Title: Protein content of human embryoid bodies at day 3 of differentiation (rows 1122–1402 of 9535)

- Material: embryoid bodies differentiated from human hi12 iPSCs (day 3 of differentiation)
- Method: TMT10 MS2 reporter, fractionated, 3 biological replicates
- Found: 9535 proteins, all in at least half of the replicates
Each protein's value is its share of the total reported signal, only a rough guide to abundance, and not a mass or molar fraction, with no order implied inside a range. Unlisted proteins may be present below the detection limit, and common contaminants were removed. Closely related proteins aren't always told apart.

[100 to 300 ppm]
- ATP-binding cassette sub-family F member 3 (ABCF3)
- Actin-like protein 6A (ACTL6A)
- Actin-related protein 2 (ACTR2)
- Actin-related protein 3 (ACTR3)
- Disintegrin and metalloproteinase domain-containing protein 10 (ADAM10)
- Beta-adducin (ADD2)
- Afamin (AFM)
- Protein argonaute-2 (AGO2)
- S-adenosylhomocysteine hydrolase-like protein 1 (AHCYL1)
- Aminoacyl tRNA synthase complex-interacting multifunctional protein 1 (AIMP1)
- Adenylate kinase 4, mitochondrial (AK4)
- A-kinase anchor protein 13 (AKAP13)
- Aldo-keto reductase family 1 member A1 (AKR1A1)
- Aldehyde dehydrogenase family 3 member A2 (ALDH3A2)
- Centrosome-associated protein ALMS1 (ALMS1)
- Alkaline phosphatase, tissue-nonspecific isozyme (ALPL)
- Rabankyrin-5 (ANKFY1)
- Acidic leucine-rich nuclear phosphoprotein 32 family member E (ANP32E)
- AP-2 complex subunit beta (AP2B1)
- AP-2 complex subunit mu (AP2M1)
- Adipocyte plasma membrane-associated protein (APMAP)
- Amyloid-beta precursor protein (APP)
- Coatomer subunit delta (ARCN1)
- Rho guanine nucleotide exchange factor 7 (ARHGEF7)
- Actin-related protein 2/3 complex subunit 2 (ARPC2)
- Probable bifunctional dTTP/UTP pyrophosphatase/methyltransferase protein (ASMTL)
- Aspartyl/asparaginyl beta-hydroxylase (ASPH)
- Abnormal spindle-like microcephaly-associated protein (ASPM)
- Atlastin-2 (ATL2)
- ATP synthase peripheral stalk subunit b, mitochondrial (ATP5PB)
- ATP synthase peripheral stalk subunit OSCP, mitochondrial (ATP5PO)
- BAR/IMD domain-containing adapter protein 2-like 1 (BAIAP2L1)
- Breakpoint cluster region protein (BCR)
- BEN domain-containing protein 3 (BEND3)
- Bromodomain-containing protein 1 (BRD1)
- Bromodomain-containing protein 3 (BRD3)
- Histone-arginine methyltransferase CARM1 (CARM1)
- F-actin-uncapping protein LRRC16A (CARMIL1)
- Chromobox protein homolog 3 (CBX3)
- Coiled-coil domain-containing protein 6 (CCDC6)
- Cell division cycle protein 27 homolog (CDC27)
- Cell division control protein 42 homolog (CDC42)
- Parafibromin (CDC73)
- Cyclin-dependent kinase 12 (CDK12)
- CUGBP Elav-like family member 1 (CELF1)
- MICOS complex subunit MIC19 (CHCHD3)
- Chromodomain-helicase-DNA-binding protein 2 (CHD2)
- Cysteine and histidine-rich domain-containing protein 1 (CHORDC1)
- 2',3'-cyclic-nucleotide 3'-phosphodiesterase (CNP)
- Procollagen galactosyltransferase 1 (COLGALT1)
- COP9 signalosome complex subunit 3 (COPS3)
- Carbamoyl-phosphate synthase [ammonia], mitochondrial (CPS1)
- Cleavage and polyadenylation specificity factor subunit 6 (CPSF6)
- Dihydropyrimidinase-related protein 1 (CRMP1)
- Crooked neck-like protein 1 (CRNKL1)
- Casein kinase II subunit alpha (CSNK2A1/CSNK2A3)
- Cleavage stimulation factor subunit 2 tau variant (CSTF2T)
- Cleavage stimulation factor subunit 3 (CSTF3)
- Cullin-2 (CUL2)
- Coxsackievirus and adenovirus receptor (CXADR)
- Disheveled-associated activator of morphogenesis 1 (DAAM1)
- Small ribosomal subunit protein mS29 (DAP3)
- Death-associated protein kinase 1 (DAPK1)
- Aspartate--tRNA ligase, mitochondrial (DARS2)
- Probable ATP-dependent RNA helicase DDX20 (DDX20)
- Delta(24)-sterol reductase (DHCR24)
- Pre-mRNA-splicing factor ATP-dependent RNA helicase DHX16 (DHX16)
- Putative ATP-dependent RNA helicase DHX57 (DHX57)
- ATP-dependent RNA helicase DHX8 (DHX8)
- Disco-interacting protein 2 homolog B (DIP2B)
- Dihydrolipoyllysine-residue acetyltransferase component of pyruvate dehydrogenase complex, mitochondrial (DLAT)
- Dynein axonemal assembly factor 5 (DNAAF5)
- DnaJ homolog subfamily B member 1 (DNAJB1)
- DnaJ homolog subfamily C member 11 (DNAJC11)
- DnaJ homolog subfamily C member 13 (DNAJC13)
- Destrin (DSTN)
- Deoxyuridine 5'-triphosphate nucleotidohydrolase, mitochondrial (DUT)
- Delta(3,5)-Delta(2,4)-dienoyl-CoA isomerase, mitochondrial (ECH1)
- Enoyl-CoA hydratase, mitochondrial (ECHS1)
- Enoyl-CoA delta isomerase 2 (ECI2)
- EH domain-containing protein 4 (EHD4)
- Eukaryotic translation initiation factor 3 subunit H (EIF3H)
- Eukaryotic translation initiation factor 3 subunit M (EIF3M)
- ELKS/Rab6-interacting/CAST family member 1 (ERC1)
- Electron transfer flavoprotein subunit alpha, mitochondrial (ETFA)
- Electron transfer flavoprotein subunit beta (ETFB)
- Exocyst complex component 5 (EXOC5)
- Protein FAM3C (FAM3C)
- Protocadherin Fat 1 (FAT1)
- Flap endonuclease 1 (FEN1)
- FYVE, RhoGEF and PH domain-containing protein 4 (FGD4)
- FH1/FH2 domain-containing protein 1 (FHOD1)
- Peptidyl-prolyl cis-trans isomerase FKBP3 (FKBP3)
- FRAS1-related extracellular matrix protein 2 (FREM2)
- Cyclin-G-associated kinase (GAK)
- Glutamine--fructose-6-phosphate aminotransferase [isomerizing] 2 (GFPT2)
- Gamma-glutamylcyclotransferase (GGCT)
- Cytokine-like nuclear factor N-PAC (GLYR1)
- Glucosamine-6-phosphate deaminase 1 (GNPDA1)
- Golgin subfamily A member 3 (GOLGA3)
- Golgi membrane protein 1 (GOLM1)
- Aspartate aminotransferase, cytoplasmic (GOT1)
- G-rich sequence factor 1 (GRSF1)
- Histone H2A.V (H2AZ2/H2AZ1)
- Hepatoma-derived growth factor-related protein 2 (HDGFL2)
- Beta-hexosaminidase subunit beta (HEXB)
- Hepatocyte growth factor-regulated tyrosine kinase substrate (HGS)
- 3-hydroxyisobutyryl-CoA hydrolase, mitochondrial (HIBCH)
- High mobility group protein B3 (HMGB3)
- Heterogeneous nuclear ribonucleoprotein L-like (HNRNPLL)
- Heterochromatin protein 1-binding protein 3 (HP1BP3)
- Heat shock-related 70 kDa protein 2 (HSPA2)
- Huntingtin (HTT)
- Insulin-degrading enzyme (IDE)
- Inner centromere protein (INCENP)
- Integrator complex subunit 1 (INTS1)
- Importin-4 (IPO4)
- Integrin alpha-V (ITGAV)
- Integrin beta-5 (ITGB5)
- Lysine-specific demethylase 2B (KDM2B)
- Lysine-specific demethylase 3A (KDM3A)
- Kinesin-like protein KIF21A (KIF21A)
- Kinesin-like protein KIF2A (KIF2A)
- Importin subunit alpha-7 (KPNA6)
- KRR1 small subunit processome component homolog (KRR1)
- Laminin subunit beta-1 (LAMB1)
- LIM and SH3 domain protein 1 (LASP1)
- Protein ERGIC-53 (LMAN1)
- Alpha-2-macroglobulin receptor-associated protein (LRPAP1)
- Leucine-rich repeat-containing protein 59 (LRRC59)
- E3 ubiquitin-protein ligase listerin (LTN1)
- Membrane-associated guanylate kinase, WW and PDZ domain-containing protein 1 (MAGI1)
- Lysosomal alpha-mannosidase (MAN2B1)
- Dual specificity mitogen-activated protein kinase kinase 6 (MAP2K6)
- Ensconsin (MAP7)
- Microtubule-associated protein RP/EB family member 1 (MAPRE1)
- Mini-chromosome maintenance complex-binding protein (MCMBP)
- Methionine aminopeptidase 1 (METAP1)
- Mitochondrial genome maintenance exonuclease 1 (MGME1)
- Malectin (MLEC)
- U3 small nucleolar ribonucleoprotein protein MPP10 (MPHOSPH10)
- Large ribosomal subunit protein uL11m (MRPL11)
- Small ribosomal subunit protein uS9m (MRPS9)
- Protein LYRIC (MTDH)
- Methionine synthase (MTR)
- Myosin-14 (MYH14)
- Unconventional myosin-Ic (MYO1C)
- Myoferlin (MYOF)
- N-alpha-acetyltransferase 25, NatB auxiliary subunit (NAA25)
- Alpha-soluble NSF attachment protein (NAPA)
- Nuclear cap-binding protein subunit 1 (NCBP1)
- NADH dehydrogenase [ubiquinone] 1 alpha subcomplex subunit 10, mitochondrial (NDUFA10)
- MKI67 FHA domain-interacting nucleolar phosphoprotein (NIFK)
- Protein NipSnap homolog 1 (NIPSNAP1)
- NF-kappa-B-repressing factor (NKRF)
- Glycylpeptide N-tetradecanoyltransferase 1 (NMT1)
- NAD(P) transhydrogenase, mitochondrial (NNT)
- Nucleolar complex protein 3 homolog (NOC3L)
- Nucleolar protein 14 (NOP14)
- Nuclear protein localization protein 4 homolog (NPLOC4)
- Histone-lysine N-methyltransferase NSD2 (NSD2)
- Sterol-4-alpha-carboxylate 3-dehydrogenase, decarboxylating (NSDHL)
- 5'-nucleotidase domain-containing protein 1 (NT5DC1)
- FMR1-interacting protein NUFIP2 (NUFIP2)
- Nucleoporin p54 (NUP54)
- Obscurin-like protein 1 (OBSL1)
- Oxysterol-binding protein 1 (OSBP)
- Oxysterol-binding protein-related protein 8 (OSBPL8)
- Succinyl-CoA:3-ketoacid coenzyme A transferase 1, mitochondrial (OXCT1)
- Prolyl 3-hydroxylase 1 (P3H1)
- RNA polymerase II-associated factor 1 homolog (PAF1)
- Serine/threonine-protein kinase PAK 1 (PAK1)
- Poly(rC) binding protein 2 (PCBP2)
- Protocadherin-1 (PCDH1)
- PDZ and LIM domain protein 1 (PDLIM1)
- ATP-dependent 6-phosphofructokinase, liver type (PFKL)
- Membrane-associated progesterone receptor component 1 (PGRMC1)
- Presequence protease, mitochondrial (PITRM1)
- Serine/threonine-protein kinase PLK1 (PLK1)
- Mitochondrial-processing peptidase subunit alpha (PMPCA)
- Mitochondrial-processing peptidase subunit beta (PMPCB)
- DNA-directed RNA polymerase I subunit RPA49 (POLR1E)
- Peptidyl-prolyl cis-trans isomerase G (PPIG)
- Protein phosphatase 1G (PPM1G)
- Serine/threonine-protein phosphatase 4 regulatory subunit 3A (PPP4R3A)
- Serine/threonine-protein phosphatase 6 regulatory subunit 3 (PPP6R3)
- Peroxiredoxin-2 (PRDX2)
- Ribose-phosphate pyrophosphokinase 1 (PRPS1)
- Protein PRRC2B (PRRC2B)
- Proteasome subunit beta type-5 (PSMB5)
- 26S proteasome non-ATPase regulatory subunit 14 (PSMD14)
- 26S proteasome non-ATPase regulatory subunit 4 (PSMD4)
- 26S proteasome non-ATPase regulatory subunit 8 (PSMD8)
- Proteasome activator complex subunit 1 (PSME1)
- Prostaglandin E synthase 2 (PTGES2)
- Focal adhesion kinase 1 (PTK2)
- Receptor-type tyrosine-protein phosphatase F (PTPRF)
- Pyrroline-5-carboxylate reductase 1, mitochondrial (PYCR1)
- Ras-related protein Rab-7a (RAB7A)
- Rac GTPase-activating protein 1 (RACGAP1)
- mRNA export factor RAE1 (RAE1)
- Retinoblastoma-associated protein (RB1)
- RNA-binding protein 12 (RBM12)
- RNA-binding protein 15 (RBM15)
- Splicing factor 45 (RBM17)
- RNA-binding protein 27 (RBM27)
- Recombining binding protein suppressor of hairless (RBPJ)
- Replication factor C subunit 2 (RFC2)
- Ribosome production factor 2 homolog (RPF2)
- Large ribosomal subunit protein eL19 (RPL19)
- Large ribosomal subunit protein uL23 (RPL23A)
- Large ribosomal subunit protein uL24 (RPL26)
- Large ribosomal subunit protein eL27 (RPL27)
- Small ribosomal subunit protein eS17 (RPS17)
- Sorting and assembly machinery component 50 homolog (SAMM50)
- Histone deacetylase complex subunit SAP18 (SAP18)
- Septin-2 (SEPTIN2)
- Splicing factor 1 (SF1)
- ADP/ATP translocase 3 (SLC25A6)
- SWI/SNF-related matrix-associated actin-dependent regulator of chromatin subfamily A containing DEAD/H box 1 (SMARCAD1)
- SWI/SNF related BAF chromatin remodeling complex subunit C2 (SMARCC2)
- SWI/SNF-related matrix-associated actin-dependent regulator of chromatin subfamily D member 1 (SMARCD1)
- SWI/SNF-related matrix-associated actin-dependent regulator of chromatin subfamily E member 1 (SMARCE1)
- U1 small nuclear ribonucleoprotein A (SNRPA)
- SNW domain-containing protein 1 (SNW1)
- Sorting nexin-1 (SNX1)
- Sorting nexin-5 (SNX5)
- Signal peptidase complex subunit 2 (SPCS2)
- Cytospin-A (SPECC1L)
- Signal recognition particle 14 kDa protein (SRP14)
- Serine/arginine repetitive matrix protein 1 (SRRM1)
- Serine/arginine-rich splicing factor 7 (SRSF7)
- Serine/arginine-rich splicing factor 9 (SRSF9)
- Stomatin-like protein 2, mitochondrial (STOML2)
- Succinate--CoA ligase [GDP-forming] subunit beta, mitochondrial (SUCLG2)
- Switch-associated protein 70 (SWAP70)
- Transgelin-2 (TAGLN2)
- TAR DNA-binding protein 43 (TARDBP)
- TBC1 domain family member 15 (TBC1D15)
- TBC1 domain family member 4 (TBC1D4)
- Transcription elongation factor A protein 1 (TCEA1)
- Tuftelin-interacting protein 11 (TFIP11)
- THO complex subunit 1 (THOC1)
- THO complex subunit 5 (THOC5)
- Transmembrane 9 superfamily member 3 (TM9SF3)
- Transmembrane protein 214 (TMEM214)
- Mitochondrial import receptor subunit TOM40 homolog (TOMM40)
- Tropomyosin 3 (TPM3)
- tRNA (guanine(27)-N(2))-dimethyltransferase (TRMT1L)
- Elongation factor Ts, mitochondrial (TSFM)
- Pre-rRNA-processing protein TSR1 homolog (TSR1)
- Transcription termination factor 2 (TTF2)
- Dual specificity protein kinase TTK (TTK)
- Gamma-taxilin (TXLNG)
- Thioredoxin-like protein 1 (TXNL1)
- Ubiquitin-protein ligase E3A (UBE3A)
- Ubiquitin conjugation factor E4 B (UBE4B)
- E3 ubiquitin-protein ligase UBR2 (UBR2)
- Regulator of nonsense transcripts 2 (UPF2)
- Cytochrome b-c1 complex subunit 7 (UQCRB)
- Ubiquitin carboxyl-terminal hydrolase 11 (USP11)
- Ubiquitin carboxyl-terminal hydrolase 15 (USP15)
- Ubiquitin carboxyl-terminal hydrolase 47 (USP47)
- Ubiquitin carboxyl-terminal hydrolase 8 (USP8)
- Synaptic vesicle membrane protein VAT-1 homolog (VAT1)
- Intermembrane lipid transfer protein VPS13A (VPS13A)
- Tryptophan--tRNA ligase, cytoplasmic (WARS1)
- WASH complex subunit 2A (WASHC2A)
- WASH complex subunit 5 (WASHC5)
- WD repeat-containing protein 43 (WDR43)
- WD repeat-containing protein 70 (WDR70)
- Exportin-4 (XPO4)
- Exportin-T (XPOT)
- X-ray repair cross complementing 1 (XRCC1)
- Zinc finger CCCH domain-containing protein 14 (ZC3H14)
- CAAX prenyl protease 1 homolog (ZMPSTE24)
- Zinc finger protein 106 (ZNF106)
- Zinc finger protein 217 (ZNF217)
- Zinc finger protein 483 (ZNF483)
- Centromere/kinetochore protein zw10 homolog (ZW10)
- Zyxin (ZYX)